PF3D7_1476300 (Plasmodium RESA N-terminal domain-containing protein) in Plasmodium falciparum

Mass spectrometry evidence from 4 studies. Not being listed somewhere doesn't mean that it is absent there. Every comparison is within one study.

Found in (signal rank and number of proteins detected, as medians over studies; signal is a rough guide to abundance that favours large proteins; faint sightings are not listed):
• gametocytes [rank 1300 of 4300 (1 study)]
• cultured cells [rank 1400 of 3800 (2 studies, 930 to 1800)]
• cultured cells (Plasmodium falciparum with Homo sapiens) [rank 1200 of 2500 (1 study)]
• asexual blood stage (Plasmodium falciparum with Homo sapiens) [rank 2100 of 5900 (1 study)]